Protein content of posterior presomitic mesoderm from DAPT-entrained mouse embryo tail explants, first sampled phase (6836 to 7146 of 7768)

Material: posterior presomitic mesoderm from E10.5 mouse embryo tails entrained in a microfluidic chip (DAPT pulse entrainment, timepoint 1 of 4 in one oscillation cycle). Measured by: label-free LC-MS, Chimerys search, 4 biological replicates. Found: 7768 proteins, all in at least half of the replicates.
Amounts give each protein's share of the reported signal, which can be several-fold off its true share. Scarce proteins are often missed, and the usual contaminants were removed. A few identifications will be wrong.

| Rank | Gene | Share (ppm) |
| --- | --- | --- |
| 6836 | Chml | 1.1 |
| 6837 | PcgF3 | 1.1 |
| 6838 | Tmem223 | 1.1 |
| 6839 | Lpin2 | 1.1 |
| 6840 | Cpn1 | 1.1 |
| 6841 | Nexn | 1.1 |
| 6842 | Aph1a | 1.1 |
| 6843 | Sdhaf3 | 1.1 |
| 6844 | Tecpr2 | 1.1 |
| 6845 | Nphp1 | 1.1 |
| 6846 | Arl5a | 1.1 |
| 6847 | Cdk16 | 1.1 |
| 6848 | Kifap3 | 1.1 |
| 6849 | Nopchap1 | 1.1 |
| 6850 | Maob | 1.1 |
| 6851 | Wrap53 | 1.1 |
| 6852 | Gli3 | 1.1 |
| 6853 | Crispld1 | 1.1 |
| 6854 | Rrn3 | 1.1 |
| 6855 | Col4a6 | 1.1 |
| 6856 | Ilrun | 1.1 |
| 6857 | Eapp | 1.1 |
| 6858 | Zfp512b | 1.1 |
| 6859 | Cnst | 1.1 |
| 6860 | Praf2 | 1.1 |
| 6861 | Tmem120a | 1.1 |
| 6862 | Tacstd2 | 1.1 |
| 6863 | U2af1l4 | 1.1 |
| 6864 | Oscp1 | 1.1 |
| 6865 | Sdhaf1 | 1.1 |
| 6866 | Zbtb2 | 1.1 |
| 6867 | Mcee | 1.1 |
| 6868 | Ncald | 1.1 |
| 6869 | D16Ertd472e | 1.1 |
| 6870 | Gzf1 | 1.1 |
| 6871 | Foxj3 | 1.1 |
| 6872 | Alg1 | 1.1 |
| 6873 | Cmpk2 | 1.1 |
| 6874 | Ift43 | 1.1 |
| 6875 | Vps8 | 1 |
| 6876 | Prdm5 | 1 |
| 6877 | Rgl2 | 1 |
| 6878 | Rab2b | 1 |
| 6879 | Stim1 | 1 |
| 6880 | Icmt | 1 |
| 6881 | Flcn | 1 |
| 6882 | Cmtr2 | 1 |
| 6883 | Mllt10 | 1 |
| 6884 | Tyro3 | 1 |
| 6885 | Magi3 | 1 |
| 6886 | Cd36 | 1 |
| 6887 | Slc35b1 | 1 |
| 6888 | Itga2b | 1 |
| 6889 | Ddhd1 | 1 |
| 6890 | Pdss2 | 1 |
| 6891 | Oplah | 1 |
| 6892 | Spata5l1 | 1 |
| 6893 | Cdyl2 | 1 |
| 6894 | Mxra8 | 1 |
| 6895 | Fdx2 | 1 |
| 6896 | Zdbf2 | 1 |
| 6897 | Snrnp35 | 1 |
| 6898 | Tomm40l | 1 |
| 6899 | C3 | 1 |
| 6900 | Myo1d | 1 |
| 6901 | Zfp691 | 0.99 |
| 6902 | Ankrd46 | 0.99 |
| 6903 | Acod1 | 0.99 |
| 6904 | Ppp4r4 | 0.98 |
| 6905 | Alkbh3 | 0.98 |
| 6906 | Cntfr | 0.98 |
| 6907 | Trit1 | 0.98 |
| 6908 | Nhsl2 | 0.98 |
| 6909 | Nrp1 | 0.98 |
| 6910 | Rb1 | 0.98 |
| 6911 | Maml3 | 0.98 |
| 6912 | Ino80c | 0.97 |
| 6913 | Shh | 0.97 |
| 6914 | Fgd3 | 0.97 |
| 6915 | Tceal1 | 0.97 |
| 6916 | Flad1 | 0.97 |
| 6917 | Deptor | 0.97 |
| 6918 | Brwd1 | 0.97 |
| 6919 | Arhgap24 | 0.97 |
| 6920 | Cfap410 | 0.96 |
| 6921 | Trappc6a | 0.96 |
| 6922 | Ccnd3 | 0.96 |
| 6923 | Stx3 | 0.96 |
| 6924 | Fam222b | 0.96 |
| 6925 | Mkrn1 | 0.96 |
| 6926 | Rbm20 | 0.96 |
| 6927 | Itpkb | 0.95 |
| 6928 | Stambpl1 | 0.95 |
| 6929 | Lrrc49 | 0.95 |
| 6930 | Bmp2k | 0.95 |
| 6931 | Ercc1 | 0.95 |
| 6932 | Klhl20 | 0.95 |
| 6933 | Npl | 0.95 |
| 6934 | Nagk | 0.95 |
| 6935 | Zic2 | 0.95 |
| 6936 | Ndufaf6 | 0.95 |
| 6937 | Ifitm1 | 0.95 |
| 6938 | Btg1 | 0.94 |
| 6939 | Bcl9l | 0.94 |
| 6940 | Amotl1 | 0.94 |
| 6941 | Col4a5 | 0.94 |
| 6942 | Pvr | 0.94 |
| 6943 | Kif18a | 0.94 |
| 6944 | Traf3ip1 | 0.94 |
| 6945 | Vti1a | 0.94 |
| 6946 | Sav1 | 0.93 |
| 6947 | Pik3cb | 0.93 |
| 6948 | 2200002D01Rik | 0.93 |
| 6949 | Zfp180 | 0.93 |
| 6950 | Armcx3 | 0.93 |
| 6951 | Slc9a3r2 | 0.93 |
| 6952 | Rcbtb1 | 0.93 |
| 6953 | Mroh1 | 0.93 |
| 6954 | Arl10 | 0.93 |
| 6955 | Map6 | 0.93 |
| 6956 | Ndor1 | 0.92 |
| 6957 | Cpq | 0.92 |
| 6958 | Rnf138 | 0.92 |
| 6959 | Ccdc85b | 0.92 |
| 6960 | Cep85 | 0.92 |
| 6961 | Bora | 0.92 |
| 6962 | Ybey | 0.92 |
| 6963 | Sh2b2 | 0.92 |
| 6964 | Tmco6 | 0.92 |
| 6965 | Col1a1 | 0.92 |
| 6966 | Nr2f2 | 0.92 |
| 6967 | Cplx2 | 0.91 |
| 6968 | Rgs19 | 0.91 |
| 6969 | Parvb | 0.91 |
| 6970 | Ankib1 | 0.91 |
| 6971 | Nfatc3 | 0.91 |
| 6972 | Armcx1 | 0.9 |
| 6973 | Smdt1 | 0.9 |
| 6974 | Chfr | 0.9 |
| 6975 | Tmem63b | 0.9 |
| 6976 | Isoc2a | 0.9 |
| 6977 | Bcorl1 | 0.9 |
| 6978 | Gm1818 | 0.9 |
| 6979 | Aen | 0.9 |
| 6980 | Rab33b | 0.89 |
| 6981 | Dnajb9 | 0.89 |
| 6982 | Kbtbd7 | 0.89 |
| 6983 | Afg1l | 0.89 |
| 6984 | Nf2 | 0.89 |
| 6985 | Etv3 | 0.89 |
| 6986 | Krit1 | 0.89 |
| 6987 | Tmem205 | 0.89 |
| 6988 | Trabd | 0.88 |
| 6989 | Garem1 | 0.88 |
| 6990 | Wdr13 | 0.88 |
| 6991 | Mgmt | 0.88 |
| 6992 | Pkp1 | 0.88 |
| 6993 | Rbbp8 | 0.88 |
| 6994 | B3gat3 | 0.88 |
| 6995 | Scap | 0.88 |
| 6996 | Ikzf2 | 0.87 |
| 6997 | Tbrg1 | 0.87 |
| 6998 | Olfm1 | 0.87 |
| 6999 | Nckipsd | 0.87 |
| 7000 | Ccnjl | 0.87 |
| 7001 | Gstt2 | 0.87 |
| 7002 | Nrbf2 | 0.87 |
| 7003 | Trpc4ap | 0.87 |
| 7004 | Kctd6 | 0.86 |
| 7005 | Stk35 | 0.86 |
| 7006 | Nfkbia | 0.86 |
| 7007 | Mex3c | 0.86 |
| 7008 | Mink1 | 0.86 |
| 7009 | Rpusd1 | 0.86 |
| 7010 | Alg10b | 0.86 |
| 7011 | Efnb3 | 0.86 |
| 7012 | Mtss2 | 0.86 |
| 7013 | Ndufaf8 | 0.86 |
| 7014 | Pank3 | 0.85 |
| 7015 | Sgk3 | 0.85 |
| 7016 | Rnf4 | 0.85 |
| 7017 | Calb2 | 0.85 |
| 7018 | Pex3 | 0.85 |
| 7019 | N4bp2l2 | 0.85 |
| 7020 | Six5 | 0.85 |
| 7021 | COA4 | 0.85 |
| 7022 | Dlc1 | 0.84 |
| 7023 | Zfp445 | 0.84 |
| 7024 | Add2 | 0.84 |
| 7025 | Cx3cl1 | 0.84 |
| 7026 | Ift52 | 0.84 |
| 7027 | Cenatac | 0.84 |
| 7028 | Fbxl17 | 0.84 |
| 7029 | Retreg3 | 0.84 |
| 7030 | Ift20 | 0.84 |
| 7031 | Pgs1 | 0.84 |
| 7032 | il6st | 0.84 |
| 7033 | H1f6 | 0.84 |
| 7034 | Skap2 | 0.84 |
| 7035 | Thbs3 | 0.84 |
| 7036 | Clk4 | 0.84 |
| 7037 | Tmem176a | 0.84 |
| 7038 | Cd34 | 0.83 |
| 7039 | Zfta | 0.83 |
| 7040 | Sh3rf1 | 0.83 |
| 7041 | Mfsd1 | 0.83 |
| 7042 | Zbtb9 | 0.83 |
| 7043 | Nudt16 | 0.83 |
| 7044 | Antkmt | 0.83 |
| 7045 | Hykk | 0.83 |
| 7046 | Pdk2 | 0.83 |
| 7047 | Slc25a23 | 0.83 |
| 7048 | Elovl5 | 0.83 |
| 7049 | Slc30a5 | 0.83 |
| 7050 | Maskbp3 | 0.83 |
| 7051 | Pla2g6 | 0.82 |
| 7052 | Sugp2 | 0.82 |
| 7053 | Zfp971 | 0.82 |
| 7054 | Fam120c | 0.82 |
| 7055 | Arhgap18 | 0.82 |
| 7056 | Atxn1l | 0.82 |
| 7057 | Cpped1 | 0.82 |
| 7058 | Lmf1 | 0.82 |
| 7059 | Shisa2 | 0.82 |
| 7060 | Pip5k1c | 0.81 |
| 7061 | Nap1l5 | 0.81 |
| 7062 | Wdsub1 | 0.81 |
| 7063 | Zranb3 | 0.81 |
| 7064 | Pecam1 | 0.81 |
| 7065 | Ikzf5 | 0.81 |
| 7066 | Srek1ip1 | 0.81 |
| 7067 | Dync2i2 | 0.81 |
| 7068 | Mars2 | 0.81 |
| 7069 | Fzr1 | 0.81 |
| 7070 | Bfar | 0.81 |
| 7071 | Ahi1 | 0.81 |
| 7072 | Ino80d | 0.8 |
| 7073 | Echdc2 | 0.8 |
| 7074 | Pop7 | 0.8 |
| 7075 | Ptprm | 0.8 |
| 7076 | Lipg | 0.8 |
| 7077 | Bad | 0.79 |
| 7078 | Scmh1 | 0.79 |
| 7079 | Sorcs2 | 0.79 |
| 7080 | Plxdc2 | 0.79 |
| 7081 | Ing2 | 0.79 |
| 7082 | Gm28778 | 0.79 |
| 7083 | Fanca | 0.79 |
| 7084 | Dnajc15 | 0.79 |
| 7085 | Ankrd54 | 0.78 |
| 7086 | Atp13a3 | 0.78 |
| 7087 | Wfs1 | 0.78 |
| 7088 | Dstyk | 0.78 |
| 7089 | Mon1b | 0.78 |
| 7090 | Fancg | 0.78 |
| 7091 | Ppm1l | 0.78 |
| 7092 | Swsap1 | 0.78 |
| 7093 | Gpatch2 | 0.78 |
| 7094 | Dhx34 | 0.77 |
| 7095 | Bcap29 | 0.77 |
| 7096 | Zdhhc18 | 0.77 |
| 7097 | Dtwd1 | 0.77 |
| 7098 | Zfp970 | 0.77 |
| 7099 | Yipf6 | 0.77 |
| 7100 | Bcl2l14 | 0.77 |
| 7101 | Tor3a | 0.77 |
| 7102 | Cenpb | 0.76 |
| 7103 | Cep89 | 0.76 |
| 7104 | env | 0.76 |
| 7105 | Hopx | 0.76 |
| 7106 | Lmbrd1 | 0.76 |
| 7107 | Rbck1 | 0.76 |
| 7108 | Ap4b1 | 0.76 |
| 7109 | Xylt2 | 0.76 |
| 7110 | Rcor3 | 0.76 |
| 7111 | Wwox | 0.75 |
| 7112 | Ebf2 | 0.75 |
| 7113 | Ankrd27 | 0.75 |
| 7114 | Hcls1 | 0.75 |
| 7115 | Tmem181b-ps | 0.75 |
| 7116 | Hdac10 | 0.75 |
| 7117 | Map4k3 | 0.75 |
| 7118 | Ubac1 | 0.75 |
| 7119 | Tpst1 | 0.74 |
| 7120 | Raver2 | 0.74 |
| 7121 | Gskip | 0.74 |
| 7122 | Gucy1a2 | 0.74 |
| 7123 | Eef2kmt | 0.74 |
| 7124 | Traf7 | 0.74 |
| 7125 | Gm45837 | 0.74 |
| 7126 | Trp53rka | 0.74 |
| 7127 | Fhit | 0.74 |
| 7128 | Maml2 | 0.74 |
| 7129 | C9orf72 | 0.74 |
| 7130 | Dennd5a | 0.74 |
| 7131 | Tysnd1 | 0.74 |
| 7132 | Col5a2 | 0.74 |
| 7133 | Tex264 | 0.73 |
| 7134 | Rgma | 0.73 |
| 7135 | Tmem176b | 0.73 |
| 7136 | Supt20 | 0.73 |
| 7137 | Pam | 0.73 |
| 7138 | Ap1ar | 0.73 |
| 7139 | Mfn2 | 0.73 |
| 7140 | Gm49359 | 0.73 |
| 7141 | Sema5b | 0.73 |
| 7142 | Them4 | 0.72 |
| 7143 | Esam | 0.72 |
| 7144 | Dmtf1 | 0.72 |
| 7145 | Pigq | 0.72 |
| 7146 | Fut10 | 0.72 |